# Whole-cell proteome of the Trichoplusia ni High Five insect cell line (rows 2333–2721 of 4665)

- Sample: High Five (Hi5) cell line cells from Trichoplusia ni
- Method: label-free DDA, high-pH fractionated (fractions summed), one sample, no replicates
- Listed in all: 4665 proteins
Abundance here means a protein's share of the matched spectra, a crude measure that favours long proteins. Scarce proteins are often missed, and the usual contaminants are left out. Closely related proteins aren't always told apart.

2333. Iroquois-class homeodomain protein IRX-5-like isoform X1 (LOC113505420)	72 ppm
2334. UDP-glucose 4-epimerase (LOC113494210)	72 ppm
2335. RNA helicase (LOC113497904)	72 ppm
2336. BSD domain-containing protein 1-like isoform X1 (LOC113494192)	72 ppm
2337. Reticulocalbin-3 (LOC113501104)	72 ppm
2338. PAX3- and PAX7-binding protein 1-like (LOC113493051)	72 ppm
2339. Kinetochore protein SPC25 (LOC113491983)	72 ppm
2340. Integrin beta pat-3-like (LOC113501578)	72 ppm
2341. Sialin (LOC113497885)	72 ppm
2342. Uncharacterized protein LOC113505122 (LOC113505122)	72 ppm
2343. Uncharacterized protein LOC113501898 isoform X1 (LOC113501898)	72 ppm
2344. BRCA2-interacting transcriptional repressor EMSY (LOC113493186)	72 ppm
2345. Transmembrane protein 131 (LOC113503111)	72 ppm
2346. Uncharacterized protein LOC113500044 (LOC113500044)	72 ppm
2347. General transcription and DNA repair factor IIH helicase subunit XPD (LOC113493797)	72 ppm
2348. Mannosyl-oligosaccharide glucosidase (LOC113492303)	72 ppm
2349. Cell division cycle protein 16 homolog (LOC113493433)	72 ppm
2350. DnaJ homolog subfamily C member 17 (LOC113495546)	72 ppm
2351. Large ribosomal subunit protein uL22m (LOC113508317)	72 ppm
2352. Large ribosomal subunit protein bL19m (LOC113499341)	72 ppm
2353. Mitochondrial 2-oxodicarboxylate carrier (LOC113503840)	72 ppm
2354. Serine/threonine-protein phosphatase PGAM5, mitochondrial (LOC113493482)	72 ppm
2355. RalA-binding protein 1 isoform X1 (LOC113499180)	72 ppm
2356. Origin recognition complex subunit 1 (LOC113503165)	72 ppm
2357. F-box only protein 21-like (LOC113508012)	72 ppm
2358. Cell cycle checkpoint protein RAD17 isoform X1 (LOC113498911)	72 ppm
2359. Serine/threonine-protein kinase TBK1 (LOC113505335)	72 ppm
2360. Cytochrome c oxidase assembly factor 3 (LOC113497800)	72 ppm
2361. COX assembly mitochondrial protein (LOC113492799)	72 ppm
2362. HMG box-containing protein 4 (LOC113502315)	72 ppm
2363. MIP18 family protein galla-1 (LOC113499292)	72 ppm
2364. Heat shock factor protein isoform X1 (LOC113496886)	72 ppm
2365. non-specific serine/threonine protein kinase (LOC113507417)	72 ppm
2366. receptor protein serine/threonine kinase (LOC113494449)	72 ppm
2367. Uncharacterized protein LOC113502047 (LOC113502047)	72 ppm
2368. Protein FAM91A1 (LOC113503321)	72 ppm
2369. DNA helicase (LOC113502952)	72 ppm
2370. NADH dehydrogenase [ubiquinone] iron-sulfur protein 5 (LOC113505559)	72 ppm
2371. TBC1 domain family member 5 (LOC113500430)	72 ppm
2372. RING-type E3 ubiquitin transferase (LOC113493052)	72 ppm
2373. Uncharacterized protein LOC113503515 (LOC113503515)	72 ppm
2374. Uncharacterized protein LOC113493673 (LOC113493673)	72 ppm
2375. Mitochondrial import inner membrane translocase subunit (LOC113505145)	72 ppm
2376. Glucose 1,6-bisphosphate synthase (LOC113497187)	72 ppm
2377. T-cell immunomodulatory protein (LOC113504624)	72 ppm
2378. Double-stranded RNA-binding protein Staufen homolog 2 (LOC113496517)	72 ppm
2379. Mucolipin-3-like (LOC113497873)	72 ppm
2380. 15-cis-phytoene synthase (LOC113493337)	72 ppm
2381. High mobility group protein 20A (LOC113499039)	72 ppm
2382. Serine hydrolase-like protein 2 (LOC113492368)	72 ppm
2383. Protein numb isoform X1 (LOC113497334)	72 ppm
2384. Spastin (LOC113498661)	72 ppm
2385. Uncharacterized protein LOC113494853 isoform X1 (LOC113494853)	68 ppm
2386. Tyrosine-protein kinase receptor (LOC113497147)	68 ppm
2387. Uncharacterized protein LOC113494256 (LOC113494256)	68 ppm
2388. Vacuolar protein sorting-associated protein 11 homolog (LOC113499665)	68 ppm
2389. Periodic tryptophan protein 2 homolog (LOC113506819)	68 ppm
2390. Tubulin polyglutamylase TTLL4-like isoform X1 (LOC113499469)	68 ppm
2391. Protein FAN-like (LOC113493232)	68 ppm
2392. Pre-mRNA-splicing factor 38 (LOC113494608)	68 ppm
2393. Carbohydrate-responsive element-binding protein isoform X1 (LOC113504462)	68 ppm
2394. Protein-L-isoaspartate O-methyltransferase (LOC113497253)	68 ppm
2395. Polycomb group protein Psc-like (LOC113501397)	68 ppm
2396. Uncharacterized protein LOC113504960 (LOC113504960)	68 ppm
2397. Golgi apparatus protein 1 isoform X1 (LOC113501494)	68 ppm
2398. Uncharacterized protein LOC113505691 isoform X1 (LOC113505691)	68 ppm
2399. Uncharacterized protein LOC113502796 (LOC113502796)	68 ppm
2400. 28S ribosomal protein S14, mitochondrial (LOC113492911)	68 ppm
2401. Ribosomal RNA-processing protein 8 (LOC113506594)	68 ppm
2402. Methyltransferase-like protein 9 isoform X1 (LOC113496918)	68 ppm
2403. Sorting nexin-7-like (LOC113505560)	68 ppm
2404. Translin (LOC113504096)	68 ppm
2405. RAB11-binding protein RELCH-like (LOC113501407)	68 ppm
2406. GPN-loop GTPase (LOC113495242)	68 ppm
2407. Unc-112-related protein-like (LOC113498775)	68 ppm
2408. non-specific serine/threonine protein kinase (LOC113492605)	68 ppm
2409. Defective in cullin neddylation protein (LOC113492966)	68 ppm
2410. Uncharacterized protein LOC113501548 isoform X1 (LOC113501548)	68 ppm
2411. poly(ADP-ribose) glycohydrolase (LOC113497259)	68 ppm
2412. Mitochondrial glutamate carrier 2 (LOC113499393)	68 ppm
2413. Probable inactive tRNA-specific adenosine deaminase-like protein 3 (LOC113500320)	68 ppm
2414. Dynactin subunit 5 (LOC113498955)	68 ppm
2415. Mitochondrial-processing peptidase subunit alpha (LOC113492601)	68 ppm
2416. receptor protein-tyrosine kinase (LOC113503661)	68 ppm
2417. Lipoma-preferred partner homolog (LOC113504183)	68 ppm
2418. Rhodanese domain-containing protein CG4456-like isoform X1 (LOC113500776)	68 ppm
2419. Ribosome-releasing factor 2, mitochondrial-like (LOC113504800)	68 ppm
2420. Dehydrogenase/reductase SDR family member 4 (LOC113495821)	68 ppm
2421. Chromodomain-helicase-DNA-binding protein 1 (LOC113496403)	68 ppm
2422. tRNA pseudouridine(55) synthase (LOC113496026)	68 ppm
2423. Prostaglandin E synthase 2 (LOC113494009)	68 ppm
2424. TraB domain-containing protein-like isoform X1 (LOC113502538)	68 ppm
2425. Serine/threonine-protein kinase RIO2 (LOC113503504)	68 ppm
2426. choline-phosphate cytidylyltransferase (LOC113507902)	68 ppm
2427. F-box only protein 33 (LOC113495616)	68 ppm
2428. Sorting nexin-29-like (LOC113504556)	68 ppm
2429. Beta-1,4-mannosyltransferase (LOC113497859)	68 ppm
2430. Sorting nexin-17 (LOC113502004)	68 ppm
2431. Uncharacterized protein LOC113503152 (LOC113503152)	68 ppm
2432. Trafficking protein particle complex subunit 12 (LOC113494391)	68 ppm
2433. Box C/D snoRNA protein 1 (LOC113493685)	68 ppm
2434. Uncharacterized protein LOC113496104 (LOC113496104)	68 ppm
2435. Dynein light chain roadblock (LOC113506227)	68 ppm
2436. Small ribosomal subunit protein uS10m (LOC113494803)	68 ppm
2437. Zyxin (LOC113505824)	68 ppm
2438. Ribosome production factor 2 homolog (LOC113498256)	68 ppm
2439. Probable ATP-dependent RNA helicase DDX23 (LOC113492947)	68 ppm
2440. 116 kDa U5 small nuclear ribonucleoprotein component (LOC113494621)	68 ppm
2441. DNA-directed RNA polymerase (LOC113497213)	68 ppm
2442. Uncharacterized protein LOC113501329 (LOC113501329)	68 ppm
2443. Uncharacterized protein LOC113498509 isoform X2 (LOC113498509)	68 ppm
2444. Citron Rho-interacting kinase-like (LOC113508205)	68 ppm
2445. Spatacsin (LOC113505959)	68 ppm
2446. Prefoldin subunit 4 (LOC113495966)	68 ppm
2447. Uncharacterized protein LOC113508980 isoform X1 (LOC113508980)	68 ppm
2448. U3 small nucleolar RNA-interacting protein 2 (LOC113492116)	68 ppm
2449. E3 ubiquitin-protein ligase listerin (LOC113501417)	68 ppm
2450. PiRNA biogenesis protein EXD1-like (LOC113508448)	68 ppm
2451. Ubiquitin-like modifier-activating enzyme ATG7 (LOC113503546)	68 ppm
2452. Ribosome biogenesis protein BMS1 homolog (LOC113500257)	68 ppm
2453. Vesicle-associated membrane protein 7 (LOC113507923)	68 ppm
2454. Uncharacterized protein LOC113497753 (LOC113497753)	68 ppm
2455. LOW QUALITY PROTEIN: uncharacterized protein LOC113505486 (LOC113505486)	68 ppm
2456. Protein tweety homolog (LOC113494750)	68 ppm
2457. Lachesin (LOC113498592)	68 ppm
2458. Uncharacterized protein LOC113495192 (LOC113495192)	68 ppm
2459. sphingolipid 4-desaturase (LOC113498537)	68 ppm
2460. Endonuclease III homolog (LOC113494734)	68 ppm
2461. Muskelin isoform X1 (LOC113503362)	68 ppm
2462. Tetraspanin (LOC113506671)	68 ppm
2463. glycerol kinase (LOC113505207)	68 ppm
2464. Prolactin regulatory element-binding protein (LOC113501550)	68 ppm
2465. Cleavage and polyadenylation specificity factor subunit 6 (LOC113500207)	68 ppm
2466. Translin-associated factor X-interacting protein 1-like (LOC113505361)	68 ppm
2467. Uncharacterized protein LOC113496498 (LOC113496498)	68 ppm
2468. Uncharacterized protein LOC113504943 isoform X1 (LOC113504943)	68 ppm
2469. Protein farnesyltransferase/geranylgeranyltransferase type-1 subunit alpha (LOC113498340)	68 ppm
2470. Probable glycerol kinase (LOC113500107)	68 ppm
2471. RNA (guanine-9-)-methyltransferase domain-containing protein 1 (LOC113501930)	68 ppm
2472. Transcriptional adapter 3-B (LOC113505629)	68 ppm
2473. WD repeat-containing protein 36 (LOC113496757)	68 ppm
2474. Methyltransferase-like protein 17, mitochondrial (LOC113492307)	68 ppm
2475. Inner nuclear membrane protein Man1-like (LOC113500863)	68 ppm
2476. Protein seele isoform X1 (LOC113504346)	68 ppm
2477. DNA polymerase (LOC113504395)	68 ppm
2478. RNA helicase (LOC113497755)	65 ppm
2479. Serine/threonine-protein kinase receptor (LOC113493430)	65 ppm
2480. GDP-fucose protein O-fucosyltransferase 2 (LOC113492331)	65 ppm
2481. Iron-sulfur cluster co-chaperone protein HscB, mitochondrial (LOC113494228)	65 ppm
2482. Protein SMG5 (LOC113503368)	65 ppm
2483. Actin-related protein 10 (LOC113499376)	65 ppm
2484. Protein alan shepard (LOC113502773)	65 ppm
2485. Uncharacterized protein F21D5.5 (LOC113498499)	65 ppm
2486. Endonuclease (LOC113494237)	65 ppm
2487. Ets DNA-binding protein pokkuri (LOC113508426)	65 ppm
2488. Mitochondrial uncoupling protein 4 (LOC113492013)	65 ppm
2489. glycogenin glucosyltransferase (LOC113496976)	65 ppm
2490. Protein giant-lens (LOC113503612)	65 ppm
2491. Protein odr-4 homolog (LOC113494920)	65 ppm
2492. Beta-chimaerin (LOC113493681)	65 ppm
2493. Protein Abitram (LOC113499520)	65 ppm
2494. DDB1- and CUL4-associated factor 10 isoform X1 (LOC113505022)	65 ppm
2495. Uncharacterized protein LOC113504345 isoform X1 (LOC113504345)	65 ppm
2496. Pseudouridylate synthase RPUSD2 (LOC113501540)	65 ppm
2497. Conserved oligomeric Golgi complex subunit 2 (LOC113498660)	65 ppm
2498. Conserved oligomeric Golgi complex subunit 4 (LOC113501375)	65 ppm
2499. Hemolin (LOC113493909)	65 ppm
2500. Uncharacterized protein LOC113507535 (LOC113507535)	65 ppm
2501. Uncharacterized protein LOC113502037 (LOC113502037)	65 ppm
2502. carnosine N-methyltransferase (LOC113504123)	65 ppm
2503. Arrestin domain-containing protein 17 (LOC113503604)	65 ppm
2504. Isocitrate dehydrogenase (LOC113495386)	65 ppm
2505. UDP-glucuronosyltransferase (LOC113499669)	65 ppm
2506. FAD-dependent oxidoreductase domain-containing protein 1 (LOC113501368)	65 ppm
2507. Testis-expressed protein 10 (LOC113498245)	65 ppm
2508. Zinc metalloproteinase YIL108W isoform X1 (LOC113504649)	65 ppm
2509. Unconventional prefoldin RPB5 interactor 1 (LOC113496664)	65 ppm
2510. serine--tRNA ligase (LOC113493890)	65 ppm
2511. protein-glutamine gamma-glutamyltransferase (LOC113493318)	65 ppm
2512. non-specific serine/threonine protein kinase (LOC113504773)	65 ppm
2513. Armadillo repeat-containing protein 8 (LOC113498001)	65 ppm
2514. Actin-related protein 2/3 complex subunit (LOC113506942)	65 ppm
2515. Transcription initiation factor IIA subunit 1 (LOC113496639)	65 ppm
2516. serine--tRNA ligase (LOC113498518)	65 ppm
2517. Trafficking protein particle complex subunit (LOC113506277)	65 ppm
2518. Elongator complex protein 3 (LOC113494549)	65 ppm
2519. protein-tyrosine-phosphatase (LOC113502708)	65 ppm
2520. 2-aminoethanethiol dioxygenase (LOC113495500)	65 ppm
2521. E3 SUMO-protein ligase NSE2 (LOC113495326)	65 ppm
2522. Guanine deaminase (LOC113499175)	65 ppm
2523. AH receptor-interacting protein (LOC113501883)	65 ppm
2524. MPN domain-containing protein CG4751 (LOC113493501)	65 ppm
2525. A-kinase anchor protein 17A isoform X1 (LOC113493814)	65 ppm
2526. Uncharacterized protein LOC113495265 isoform X1 (LOC113495265)	65 ppm
2527. Probable multidrug resistance-associated protein lethal(2)03659 isoform X1 (LOC113498587)	65 ppm
2528. Uncharacterized protein LOC113494759 (LOC113494759)	65 ppm
2529. non-specific serine/threonine protein kinase (LOC113498080)	65 ppm
2530. Protein regulator of cytokinesis 1-like isoform X1 (LOC113495754)	65 ppm
2531. mRNA export factor GLE1 (LOC113505021)	65 ppm
2532. Protein MAK10 homolog (LOC113496916)	65 ppm
2533. Trehalase (LOC113495826)	65 ppm
2534. Replication factor C subunit 3 (LOC113497908)	65 ppm
2535. Protein-serine/threonine kinase (LOC113507471)	65 ppm
2536. Integrator complex subunit 9 (LOC113500943)	65 ppm
2537. NTF2-related export protein (LOC113498689)	65 ppm
2538. RUN and TBC1 domain-containing protein 3 (LOC113492903)	65 ppm
2539. E3 ubiquitin-protein ligase RNF181 (LOC113496401)	65 ppm
2540. Fas-associated death domain protein-like (LOC113502307)	65 ppm
2541. Heterogeneous nuclear ribonucleoprotein H2 (LOC113493364)	65 ppm
2542. Mesencephalic astrocyte-derived neurotrophic factor homolog (LOC113492134)	65 ppm
2543. rRNA adenine N(6)-methyltransferase (LOC113501944)	65 ppm
2544. Transmembrane protein 62-like (LOC113506920)	65 ppm
2545. Monocarboxylate transporter 12 isoform X1 (LOC113508973)	65 ppm
2546. UPF0160 protein C27H6.8 (LOC113499403)	65 ppm
2547. Probable 28S rRNA (Cytosine-C(5))-methyltransferase (LOC113504472)	65 ppm
2548. rRNA methyltransferase 3, mitochondrial (LOC113504466)	65 ppm
2549. Thioredoxin domain-containing protein (LOC113500696)	65 ppm
2550. UPF0389 protein CG9231-like (LOC113500740)	65 ppm
2551. Coiled-coil domain-containing protein 12 (LOC113500480)	65 ppm
2552. S-adenosylmethionine decarboxylase proenzyme (LOC113503990)	65 ppm
2553. General transcription factor IIE subunit 1 (LOC113494975)	65 ppm
2554. Mitochondrial intermembrane space import and assembly protein 40 (LOC113506197)	65 ppm
2555. Protein bcn92 (LOC113500073)	65 ppm
2556. Mitogen-activated protein kinase-binding protein 1 (LOC113502505)	65 ppm
2557. Kinesin-like protein Klp98A (LOC113504789)	65 ppm
2558. Coiled-coil domain-containing protein 93 (LOC113496678)	65 ppm
2559. Protein LLP homolog (LOC113508919)	65 ppm
2560. Uncharacterized protein LOC113502341 (LOC113502341)	65 ppm
2561. NADH dehydrogenase [ubiquinone] 1 alpha subcomplex subunit 11 (LOC113502313)	65 ppm
2562. Alpha N-terminal protein methyltransferase 1 (LOC113501555)	65 ppm
2563. ATPase ASNA1 homolog (LOC113504073)	61 ppm
2564. DNA-directed RNA polymerase I subunit RPA49-like (LOC113491633)	61 ppm
2565. sialic acid synthase-like (LOC113506267)	61 ppm
2566. U7 snRNA-associated Sm-like protein LSm11 (LOC113493688)	61 ppm
2567. Uncharacterized protein LOC113501381 (LOC113501381)	61 ppm
2568. Prefoldin subunit 3 (LOC113497980)	61 ppm
2569. CWF19-like protein 1 (LOC113504400)	61 ppm
2570. Flotillin-1 isoform X1 (LOC113493963)	61 ppm
2571. E3 ubiquitin-protein ligase CBL (LOC113505180)	61 ppm
2572. non-specific serine/threonine protein kinase (LOC113505113)	61 ppm
2573. NADH dehydrogenase [ubiquinone] iron-sulfur protein 4, mitochondrial (LOC113501447)	61 ppm
2574. Protein HEXIM1 (LOC113498926)	61 ppm
2575. 39S ribosomal protein L41, mitochondrial (LOC113508896)	61 ppm
2576. GSK3-beta interaction protein (LOC113492223)	61 ppm
2577. M-AAA protease-interacting protein 1, mitochondrial (LOC113499158)	61 ppm
2578. Large ribosomal subunit protein mL53 (LOC113502236)	61 ppm
2579. GDP-L-fucose synthase (LOC113496554)	61 ppm
2580. DNA polymerase epsilon subunit 3 (LOC113505129)	61 ppm
2581. COP9 signalosome complex subunit 3 (LOC113508347)	61 ppm
2582. Solute carrier family 2, facilitated glucose transporter member 1-like (LOC113508985)	61 ppm
2583. MOG interacting and ectopic P-granules protein 1 (LOC113496516)	61 ppm
2584. RWD domain-containing protein 4 (LOC113508826)	61 ppm
2585. Cell division cycle protein 27 homolog (LOC113501069)	61 ppm
2586. S phase cyclin A-associated protein in the endoplasmic reticulum (LOC113499727)	61 ppm
2587. Uncharacterized protein LOC113500038 isoform X1 (LOC113500038)	61 ppm
2588. PHD finger protein 14 isoform X1 (LOC113500783)	61 ppm
2589. Tumor protein D54 isoform X1 (LOC113501754)	61 ppm
2590. Large ribosomal subunit protein uL16 (LOC113504531)	61 ppm
2591. Cyclin-dependent kinase 1 (LOC113503045)	61 ppm
2592. Signal recognition particle 54 kDa protein (LOC113506701)	61 ppm
2593. Tyrosine-protein kinase (LOC113501693)	61 ppm
2594. Ribosome biogenesis protein WDR12 homolog (LOC113498561)	61 ppm
2595. Mitochondrial GTPase 1 (LOC113504956)	61 ppm
2596. Protein fem-1 homolog CG6966 isoform X1 (LOC113503381)	61 ppm
2597. Uncharacterized protein LOC113494251 (LOC113494251)	61 ppm
2598. Trafficking kinesin-binding protein milt isoform X1 (LOC113504494)	61 ppm
2599. Phosphoenolpyruvate carboxykinase (LOC113494263)	61 ppm
2600. Histone deacetylase complex subunit SAP18 (LOC113498124)	61 ppm
2601. Transporter (LOC113508023)	61 ppm
2602. Arginine/serine-rich coiled-coil protein 2 isoform X1 (LOC113502812)	61 ppm
2603. Sterol regulatory element-binding protein 1 (LOC113508333)	61 ppm
2604. Glycosylphosphatidylinositol anchor attachment 1 protein (LOC113493745)	61 ppm
2605. pantothenate kinase (LOC113492265)	61 ppm
2606. Nibrin (LOC113492170)	61 ppm
2607. Leucine-rich repeat flightless-interacting protein 2 isoform X1 (LOC113504453)	61 ppm
2608. DNA polymerase delta subunit 2 (LOC113496567)	61 ppm
2609. Large ribosomal subunit protein mL44 (LOC113503182)	61 ppm
2610. GDP-Man:Man(3)GlcNAc(2)-PP-Dol alpha-1,2-mannosyltransferase (LOC113500338)	61 ppm
2611. Probable cytosolic Fe-S cluster assembly factor GL21135 (LOC113504537)	61 ppm
2612. Serine palmitoyltransferase 1 (LOC113498039)	61 ppm
2613. Nudix hydrolase 8-like (LOC113492133)	61 ppm
2614. Citrate transport protein (LOC113503099)	61 ppm
2615. Alkaline phosphatase (LOC113503650)	61 ppm
2616. Protein windpipe (LOC113496895)	61 ppm
2617. dipeptidase E (LOC113493255)	61 ppm
2618. Uncharacterized protein LOC113495594 (LOC113495594)	61 ppm
2619. non-specific serine/threonine protein kinase (LOC113508742)	61 ppm
2620. Retinol dehydrogenase 13-like (LOC113504806)	61 ppm
2621. Integrator complex subunit 1-like (LOC113505000)	61 ppm
2622. ADP-ribose pyrophosphatase, mitochondrial (LOC113498801)	61 ppm
2623. Vesicle transport protein USE1 (LOC113504532)	61 ppm
2624. ATPase WRNIP1-like (LOC113493283)	61 ppm
2625. Uncharacterized protein LOC113505345 (LOC113505345)	61 ppm
2626. GATOR complex protein NPRL3 (LOC113496034)	61 ppm
2627. Meiosis-specific coiled-coil domain-containing protein MEIOC-like isoform X1 (LOC113499161)	61 ppm
2628. Uncharacterized protein LOC113493553 (LOC113493553)	61 ppm
2629. Dystrotelin-like (LOC113505618)	61 ppm
2630. Nuclear speckle splicing regulatory protein 1 (LOC113496540)	61 ppm
2631. Cryptochrome-1-like isoform X1 (LOC113492690)	61 ppm
2632. Uncharacterized protein LOC113495672 isoform X1 (LOC113495672)	61 ppm
2633. WW domain-binding protein 4 (LOC113497172)	61 ppm
2634. Glycerol-3-phosphate acyltransferase 3 isoform X1 (LOC113492326)	61 ppm
2635. Carboxylic ester hydrolase (LOC113500905)	61 ppm
2636. Integrator complex subunit 4 (LOC113492844)	61 ppm
2637. Carboxylic ester hydrolase (LOC113492797)	61 ppm
2638. Short-chain specific acyl-CoA dehydrogenase, mitochondrial (LOC113494744)	61 ppm
2639. Uncharacterized protein LOC113492040 (LOC113492040)	61 ppm
2640. BUD13 homolog (LOC113505112)	61 ppm
2641. Uncharacterized protein LOC113503378 (LOC113503378)	61 ppm
2642. Coiled-coil domain-containing protein 97 (LOC113497170)	61 ppm
2643. Methionine synthase reductase (LOC113505823)	61 ppm
2644. YTH domain-containing protein 1 (LOC113495739)	61 ppm
2645. CLK4-associating serine/arginine rich protein isoform X1 (LOC113495592)	61 ppm
2646. Protein N-terminal asparagine amidohydrolase isoform X1 (LOC113497368)	61 ppm
2647. Pre-mRNA-splicing factor CWC25 homolog (LOC113493301)	61 ppm
2648. Ubiquinone biosynthesis O-methyltransferase, mitochondrial (LOC113497927)	61 ppm
2649. Proteasomal ATPase-associated factor 1 (LOC113501680)	61 ppm
2650. Caspase-1 (LOC113504518)	61 ppm
2651. protein-tyrosine-phosphatase (LOC113503899)	61 ppm
2652. DNA polymerase epsilon subunit (LOC113495663)	61 ppm
2653. Coronin (LOC113500573)	61 ppm
2654. Uncharacterized protein LOC113502807 (LOC113502807)	61 ppm
2655. Alanyl-tRNA editing protein Aarsd1 (LOC113498042)	61 ppm
2656. phosphatidylinositol-3,4-bisphosphate 4-phosphatase (LOC113508359)	61 ppm
2657. Homeobox protein extradenticle (LOC113494611)	61 ppm
2658. Interleukin-1 receptor-associated kinase 4-like (LOC113500756)	61 ppm
2659. G patch domain-containing protein 1 homolog (LOC113494288)	61 ppm
2660. Trafficking protein particle complex subunit 11 (LOC113505279)	61 ppm
2661. U3 small nucleolar ribonucleoprotein protein IMP3 (LOC113493674)	61 ppm
2662. Erythroid differentiation-related factor 1 (LOC113495431)	61 ppm
2663. Probable hydroxyacid-oxoacid transhydrogenase, mitochondrial (LOC113496320)	61 ppm
2664. Dyslexia-associated protein KIAA0319 (LOC113492832)	61 ppm
2665. DnaJ homolog subfamily C member 8 (LOC113500649)	61 ppm
2666. Tumor suppressor candidate 3 (LOC113506805)	61 ppm
2667. Anoctamin (LOC113492946)	61 ppm
2668. Uncharacterized protein LOC113497888 (LOC113497888)	61 ppm
2669. Nucleoporin NDC1 (LOC113496936)	61 ppm
2670. Syndetin-like (LOC113492309)	57 ppm
2671. 3'(2'),5'-bisphosphate nucleotidase 1 (LOC113508032)	57 ppm
2672. Small nuclear ribonucleoprotein E (LOC113498266)	57 ppm
2673. Regulator of G-protein signaling loco isoform X1 (LOC113502048)	57 ppm
2674. separase (LOC113502987)	57 ppm
2675. DNA helicase MCM9 (LOC113496526)	57 ppm
2676. Mediator of RNA polymerase II transcription subunit 4 (LOC113496803)	57 ppm
2677. BRISC and BRCA1-A complex member 1-like (LOC113500464)	57 ppm
2678. Two pore calcium channel protein 1-like isoform X1 (LOC113503102)	57 ppm
2679. DnaJ homolog subfamily C member 11-like (LOC113507444)	57 ppm
2680. gastrula zinc finger protein XlCGF26.1-like (LOC113504723)	57 ppm
2681. Fanconi-associated nuclease (LOC113503894)	57 ppm
2682. Mitochondrial import inner membrane translocase subunit TIM14 (LOC113492862)	57 ppm
2683. Surfeit locus protein 4 homolog (LOC113494607)	57 ppm
2684. Uncharacterized protein LOC113504293 isoform X1 (LOC113504293)	57 ppm
2685. Uncharacterized protein LOC113500407 isoform X1 (LOC113500407)	57 ppm
2686. glutathione-specific gamma-glutamylcyclotransferase (LOC113499207)	57 ppm
2687. Uncharacterized protein LOC113498762 (LOC113498762)	57 ppm
2688. C-1-tetrahydrofolate synthase, cytoplasmic (LOC113498638)	57 ppm
2689. Uncharacterized protein LOC113495683 (LOC113495683)	57 ppm
2690. Ecto-NOX disulfide-thiol exchanger 2-like (LOC113496549)	57 ppm
2691. Sister chromatid cohesion protein DCC1 (LOC113494265)	57 ppm
2692. Phosphatidylserine decarboxylase proenzyme, mitochondrial (LOC113509045)	57 ppm
2693. Exocyst complex component 7 (LOC113506677)	57 ppm
2694. Leucine carboxyl methyltransferase 1 (LOC113500944)	57 ppm
2695. RNA helicase (LOC113501530)	57 ppm
2696. SURF1-like protein (LOC113494012)	57 ppm
2697. RISC-loading complex subunit tarbp2-like isoform X1 (LOC113508570)	57 ppm
2698. Tubulin-specific chaperone C isoform X2 (LOC113497281)	57 ppm
2699. Probable RNA polymerase II nuclear localization protein SLC7A6OS (LOC113501196)	57 ppm
2700. U5 small nuclear ribonucleoprotein 200 kDa helicase (LOC113499178)	57 ppm
2701. Probable Golgi SNAP receptor complex member 2 (LOC113493539)	57 ppm
2702. KAT8 regulatory NSL complex subunit 1 (LOC113505753)	57 ppm
2703. Nuclear cap-binding protein subunit 2 (LOC113492717)	57 ppm
2704. Hyccin (LOC113508009)	57 ppm
2705. Enoyl-CoA hydratase domain-containing protein 3, mitochondrial (LOC113493079)	57 ppm
2706. FGFR1 oncogene partner 2 homolog (LOC113508505)	57 ppm
2707. Tumor susceptibility gene 101 protein (LOC113505472)	57 ppm
2708. COP9 signalosome complex subunit 6 (LOC113492760)	57 ppm
2709. Brain tumor protein-like (LOC113508404)	57 ppm
2710. Phosphoglycerate kinase (LOC113494495)	57 ppm
2711. Protein detached (LOC113501806)	57 ppm
2712. ADP-ribosylation factor-binding protein GGA2 isoform X1 (LOC113501700)	57 ppm
2713. Tubby-like protein (LOC113499810)	57 ppm
2714. small monomeric GTPase (LOC113494534)	57 ppm
2715. RNA-binding protein 42 (LOC113497762)	57 ppm
2716. IQ motif and SEC7 domain-containing protein 1 isoform X1 (LOC113507659)	57 ppm
2717. guanylate kinase (LOC113496570)	57 ppm
2718. Dynein light chain Tctex-type (LOC113499168)	57 ppm
2719. Vacuole membrane protein 1 (LOC113494234)	57 ppm
2720. Protein archease-like (LOC113492889)	57 ppm
2721. DnaJ homolog dnj-5 (LOC113502381)	57 ppm